Molybdenum cofactor sulfurase middle domain-containing protein (BP3468), Bordetella pertussis

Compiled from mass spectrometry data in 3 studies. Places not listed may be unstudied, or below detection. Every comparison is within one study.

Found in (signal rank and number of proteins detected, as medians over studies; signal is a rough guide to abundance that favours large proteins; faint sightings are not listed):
• cultured cells — no. 650 of 1900 (2 studies, 440 to 860)

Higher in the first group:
• hfq deletion vs wild type, both in iron-replete medium [Bordetella pertussis Tohama I cultured in Steiner-Scholte medium]: 5.3x (n=4)
• hfq deletion vs wild type, both in iron-depleted medium [Bordetella pertussis Tohama I cultured in Steiner-Scholte medium]: 2.2x (n=4)
• iron-depleted vs iron-replete medium, wild type [Bordetella pertussis Tohama I cultured in Steiner-Scholte medium]: 4.3x (n=4)
• iron-depleted vs iron-replete medium, hfq mutant [Bordetella pertussis Tohama I cultured in Steiner-Scholte medium]: 1.9x (n=4)